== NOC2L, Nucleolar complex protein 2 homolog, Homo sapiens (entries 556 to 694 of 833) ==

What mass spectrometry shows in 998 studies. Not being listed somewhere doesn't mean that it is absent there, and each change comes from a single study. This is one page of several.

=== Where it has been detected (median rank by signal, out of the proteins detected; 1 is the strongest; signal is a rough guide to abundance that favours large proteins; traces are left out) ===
adrenal gland [#3700 of 6900 (2 studies, 3600 to 3800)]
SCaBER cells [#3300 of 5400 (1 study)]
prostate cancer organoids [#3800 of 7100 (1 study)]
myotubes [#3100 of 4800 (1 study)]
jejunal enteroids [#3700 of 6700 (1 study)]
exocrine pancreas parenchyma [#3500 of 5900 (1 study)]
stem cell-derived islets [#3100 of 4700 (1 study)]
medulloblastoma [#4000 of 7700 (2 studies, 3600 to 4400)]
synovial fibroblasts [#3500 of 6000 (1 study)]
HEK293A cells [#3000 of 4400 (1 study)]
testis [#3500 of 5700 (1 study)]
brain organoids (Homo sapiens with Oropouche virus) [#3400 of 5200 (1 study)]
LX-2 cells [#4000 of 7300 (2 studies, 3300 to 4700)]
exocrine pancreas [#3600 of 5800 (2 studies, 3200 to 3900)]
medulloblastoma tumor [#4400 of 8300 (1 study)]
soleus muscle [#3800 of 5800 (1 study)]
luminal progenitor cells [#3800 of 5800 (1 study)]
pancreatic neuroendocrine neoplasm [#4300 of 7000 (1 study)]
pancreatic islets [#3900 of 5800 (2 studies, 3000 to 4800)]
transplanted colon organoids [#4300 of 6700 (1 study)]
vertebra [#4000 of 5700 (1 study)]
white matter [#4700 of 6900 (1 study)]
iPSC-derived macrophages [#5800 of 9100 (1 study)]

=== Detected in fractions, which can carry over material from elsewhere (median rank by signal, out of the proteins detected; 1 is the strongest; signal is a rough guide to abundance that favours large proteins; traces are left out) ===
RPE1 cells, chromatin [#77 of 4600 (1 study)]
HEK293T cells, microsomes [#170 of 6400 (1 study)]
HEK293 cells, chromatin [#160 of 4500 (1 study)]
Huh7 cells, nucleus [#180 of 4200 (1 study)]
SiHa cells, cytoplasm [#240 of 2200 (1 study)]
pancreatic cancer cell lines, nucleus [#300 of 2800 (1 study)]
U2OS cells, chromatin [#350 of 3600 (2 studies, 300 to 400)]
ARH-77 cells, cell surface [#290 of 2500 (1 study)]
HEK293 cells, Sarkosyl-soluble fraction [#360 of 3300 (1 study)]
H1299 cells, nuclear inclusions [#400 of 3300 (1 study)]
foreskin fibroblasts, nucleus [#470 of 4500 (1 study)]
HAP1 cells, nucleus [#350 of 2400 (1 study)]
K562 cells, NP-40-soluble fraction [#530 of 5400 (1 study)]
metastatic melanoma tissue, extracellular vesicles [#580 of 6000 (1 study)]
KBM-7 cells, chromatin [#470 of 3200 (1 study)]
HCT116 cells, nucleoli [#260 of 970 (1 study)]
HEK293F cells, nucleus [#720 of 5100 (1 study)]
RPMI 8226 cells, cell surface [#600 of 3400 (1 study)]
RS4;11 cells, cell surface [#540 of 2600 (1 study)]
HCT116 cells, nucleus [#610 of 3100 (4 studies, 160 to 980)]
HL-60 cells, nucleus [#480 of 1900 (1 study)]
AMO-1 cells, cell surface [#650 of 3000 (2 studies, 410 to 890)]
SU-DHL-5 cells, chromatin [#710 of 3400 (1 study)]
L363 cells, cell surface [#680 of 3000 (1 study)]
fibroblasts, nucleus [#1000 of 6600 (1 study)]
EBV B lymphoblastoid cells, cell surface [#660 of 2700 (1 study)]
fibroblasts, nucleus (Homo sapiens with Murine respirovirus) [#1000 of 6600 (1 study)]
PC-3 cells, membranes [#860 of 4600 (1 study)]
SHEP21N cells, membranes [#740 of 3200 (1 study)]
MDA-MB-231 cells, nucleus [#960 of 4600 (1 study)]
U2OS cells, microtubule-enriched residue [#770 of 2800 (1 study)]
iPSC-derived cardiac fibroblast matrix, decellularized extracellular matrix [#1100 of 5700 (1 study)]
PNT2 cells, membranes [#810 of 3000 (1 study)]
NCCIT cells, membranes [#920 of 3400 (1 study)]
HEK293 cells, polysome fractions 9-10 [#860 of 2900 (1 study)]
HEK293 cells, nucleoplasm [#980 of 3400 (1 study)]
glioblastoma cells, mitochondria-associated membranes [#1600 of 7500 (1 study)]
IMR-90 cells, insoluble fraction [#1700 of 7300 (1 study)]
LAPC-4 cells, extracellular vesicles [#1600 of 5600 (1 study)]
engineered vascular tissue, ECM-enriched extract (guanidine) [#1900 of 7800 (1 study)]
NGP cells, plasma membrane [#1600 of 5500 (1 study)]

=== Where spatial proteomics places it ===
nucleus [U2OS cells, NCI-H1568 cells, NCI-H1975 cells, NCI-H2009 cells, NCI-H727 cells, Flp-In 293 cells, iNeurons, HCT116 cells, CFBE41o- cells]
nucleolus [HEK293 cells, U2OS cells, THP-1 cells]

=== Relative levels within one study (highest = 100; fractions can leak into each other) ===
pleura cancer cell lines 100, biliary tract cancer cell lines 93, soft tissue cancer cell lines 70, liver cancer cell lines 68, down to haematopoietic and lymphoid cancer cell lines 43
CAL-51 cells 100, T47D cells 85, MDA-MB-157 cells 79, SUM149PT cells 76, down to HCC1419 cells 56
induced pluripotent stem cells 100, embryoid bodies 76, foreskin fibroblasts 48
embryonic stem cells 100, embryoid bodies 73, foreskin fibroblasts 53
RS4;11 cells cell surface 100, EBV B lymphoblastoid cells cell surface 79, REH cells cell surface 48, BEL-1 cells cell surface 40, down to TOM-1 cells cell surface 16
HL-60 cells 100, Kasumi-1 cells 74, U-937 cells 73, PLB-985 cells 72, down to OCI-AML2 cells 28
A375 cells 100, G-361 cells 70, RPMI-7951 cells 54, SK-MEL-3 cells 54, down to SK-MEL-1 cells 47
KYSE-270 cells 100, SU.86.86 cells 87, COR-L24 cells 26, TT cells 21
2102Ep cells 100, embryonic stem cells 88
PNT2 cells membranes 100, SK-BR-3 cells membranes 71, Caco-2 cells membranes 28
induced pluripotent stem cells 100, iPSC-derived endothelial cells 19, HUVEC 16
HCT116 cells 100, HEK293T cells 87, U2OS cells 69, RPE1 cells 52
HepG2 cells 100, HuH-6 cells 99, HuH-1 cells 93, HLF cells 91, down to SNU-387 cells 28
SK-MEL-2 cells 100, SK-MEL-147 cells 92, BLM cells 88, K562 cells 85, down to NCI-H1975 cells 45
HepG2 cells 100, Huh-6 cells 99, HuH-1 cells 93, HLF cells 91, down to SNU-387 cells 28
fractions of neural stem cells: nucleus 100, whole 41, cytosol 33
MCF10A cells 100, BT-549 cells 61, MDA-MB-231 cells 45
fractions of HEK293T cells: microsomes 100, whole 29, REEP5-positive ER membrane vesicles 25
fractions of HEK293T cells: microsomes 100, SEC61b-positive ER membrane vesicles 45, whole 41

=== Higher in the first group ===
CR-1-31-B (10 nM, 36 h) vs DMSO — human A375 melanoma cells — 1.5× (n=4)
EBV infection (2 days) vs uninfected — primary B cells isolated from human peripheral blood and cultured — 1.5× (n=3)
EBV infection (4 days) vs uninfected — primary B cells isolated from human peripheral blood and cultured — 1.8× (n=3)
EBV infection (7 days) vs uninfected — primary B cells isolated from human peripheral blood and cultured — 1.6× (n=3)
EBV infection (14 days) vs uninfected — primary B cells isolated from human peripheral blood and cultured — 1.5× (n=3)
EBV infection (28 days) vs uninfected — primary B cells isolated from human peripheral blood and cultured — 1.4× (n=3)
TNFa-mix vs untreated — human Caco-2 cells — 1.6× (n=6)
colon tumour vs non-tumour mucosa — extracellular vesicles isolated from the interstitium of human colon tissue — 3.7× (n=10)
colorectal cancer tumor vs adjacent normal tissue — colon tissue from colorectal cancer patients — 2× (n=45)
invasive carcinoma vs FOXJ1-negative epithelium — laser-microdissected epithelial cells from human fallopian tube lesions and high-grade serous carcinoma — 1.6× (n=6)
MG132 vs untreated, in wild type — mitochondria isolated from human HEK293 cells — 1.9× (n=3)
iPSC 201B7 vs parental dermal fibroblasts — human induced pluripotent stem cells 201B7 vs human dermal fibroblasts HDF1388 in culture — 3.9× (n=3)
chronic BRAF-inhibitor resistant vs parental, both DMSO-treated — human K029A melanoma cells — 1.4× (n=3)
hepatocellular carcinoma tumor vs adjacent non-tumor tissue — liver tissue from patients with hepatocellular carcinoma — 1.8× (n=124)
lung tumor vs normal tumor-adjacent tissue — lung tissue of non-small cell lung cancer patients — 1.8× (n=25)
squamous cell carcinoma vs adenocarcinoma — early-stage non-small cell lung cancer tumours — 1.3× (n=32)
12 h after enzymatic dissociation vs undissociated monolayer — human induced pluripotent stem cell-derived retinal pigment epithelium monolayers — 1.3× (n=3)
48 h after enzymatic dissociation vs undissociated monolayer — human induced pluripotent stem cell-derived retinal pigment epithelium monolayers — 1.5× (n=3)
chronic vs acute stimulation at day 6 — in vitro stimulated primary human T cells — 2.1× (n=3)
chronic vs acute stimulation at day 8 — in vitro stimulated primary human T cells — 2.5× (n=3)
TBXT-inhibiting DARPin D4 vs control DARPin E3_5, both with non-targeting sgRNA — human UM-Chor1 chordoma cells expressing Cas9 — 1.6× (n=3)
TBXT-inhibiting DARPin D4 vs control DARPin E3_5, both with IGFBP3 knockout — human UM-Chor1 chordoma cells expressing Cas9 — 1.6× (n=3)

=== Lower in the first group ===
22Rv1 prostate cancer cells vs benign RWPE-1 cells, both in MEM — human 22Rv1 prostate cancer cells vs human RWPE-1 benign prostate epithelial cells — 1.5× (n=3)
A922500 (DGAT1 inhibitor, 72 h) vs untreated — human A375 melanoma cells — 1.6× (n=3)
osteogenic induction for 14 days vs growth medium (day 0), mock control cells — human ASC/TERT1 adipose-derived mesenchymal stem cells carrying an empty vector — 1.6× (n=3)
24 h after induction vs uninduced, both DMSO vehicle — chromatin fraction of human BLaER1 cells — 1.9× (n=3)
prototypic OROV BeAn infection vs mock — brain organoids derived from human induced pluripotent stem cells — 2.6× (n=3)
hESC-macrophage engraftment vs no macrophages, day 3 — engineered cardiac microtissues from human embryonic stem cell-derived cardiomyocytes and fibroblasts — 1.6× (n=7)
TWS119 (7 µmol/L) vs DMSO — chronically stimulated human primary CD8+ T cells expanded in culture — 6× (n=3)
day 25 vs day 0 of differentiation — human cerebral organoids derived from stem cells — 1.3× (n=4)
day 43 vs day 0 of differentiation — human cerebral organoids derived from stem cells — 1.9× (n=4)
day 70 vs day 0 of differentiation — human cerebral organoids derived from stem cells — 2.1× (n=4)
day 120 vs day 0 of differentiation — human cerebral organoids derived from stem cells — 2.2× (n=4)
cortical organoids (IDMA medium) vs undifferentiated iPSCs — 10-week cortical organoids differentiated from human induced pluripotent stem cells vs human induced pluripotent stem cells (UCLiOO017-A-1 line) — 19× (n=3)
cortical organoids (BrainPhys medium) vs undifferentiated iPSCs — 10-week cortical organoids differentiated from human induced pluripotent stem cells vs human induced pluripotent stem cells (UCLiOO017-A-1 line) — 35× (n=3)
STM METTL3 inhibitor vs DMSO — cultured human cells — 1.6× (n=4)
14 days of differentiation (PBS) vs undifferentiated — human neural stem cells differentiated in culture for 14 days vs human neural stem cells in culture — 1.8× (n=3)
embryoid body differentiation vs undifferentiated stem cells — embryoid bodies differentiated from human H9 embryonic stem cells vs human H9 embryonic stem cells — 1.4× (n=3)
embryoid body differentiation vs undifferentiated stem cells — embryoid bodies differentiated from human HS980 embryonic stem cells vs human HS980 embryonic stem cells — 1.4× (n=3)
polychromatophilic stage vs late basophilic stage — FACS-sorted erythroid cells from in vitro differentiation of human CD34+ hematopoietic stem and progenitor cells — 1.5× (n=4)
orthochromatic stage vs polychromatophilic stage — FACS-sorted erythroid cells from in vitro differentiation of human CD34+ hematopoietic stem and progenitor cells — 1.8× (n=4)
chronic heat stress 39 °C for 4 days vs 37 °C, Hsp90α knockout — human HEK293T cells — 2.1× (n=3)
chronic heat stress 39 °C for 4 days vs 37 °C, Hsp90β knockout — human HEK293T cells — 1.9× (n=3)
sodium butyrate (0.5 mM, 5 days) vs undifferentiated — human HL-60 clone 15 cells — 1.5× (n=4)
ionizing radiation-induced senescence vs proliferating cells — human hTERT RPE-1 retinal pigment epithelial cells — 1.6× (n=4)
day 7 vs day 0 of differentiation — human imBMEP-A immortalized bone marrow erythroid progenitor cells — 3.6× (n=8)
induced hepatocytes vs iPSCs, both control — induced hepatocytes differentiated from human iPSCs in culture vs human induced pluripotent stem cells — 2.6× (n=5)
Ngn2-induced neurons (18 days) vs hiPSCs — human hiPSC-derived Ngn2-induced neurons vs human hiPSCs — 2.2× (n=2)
day 1 vs day 0 of neuronal differentiation — H9 human embryonic stem cells differentiating into induced neurons by NGN2 induction — 1.8× (n=2)
day 2 vs day 0 of neuronal differentiation — H9 human embryonic stem cells differentiating into induced neurons by NGN2 induction — 2.4× (n=2)
day 4 vs day 0 of neuronal differentiation — H9 human embryonic stem cells differentiating into induced neurons by NGN2 induction — 2.8× (n=2)
day 6 vs day 0 of neuronal differentiation — H9 human embryonic stem cells differentiating into induced neurons by NGN2 induction — 3.4× (n=2); this study has 3 more such comparisons
9 days of differentiation vs undifferentiated iPSCs — human iPSC-derived NGN2-induced glial-free excitatory neurons (igNeurons) differentiated from iPSCs — 6.1× (n=3)
day 40 neurons vs undifferentiated iPSCs — human iPSC-derived NGN2-induced glial-free excitatory neurons (igNeurons) differentiated from iPSCs — 17× (n=3)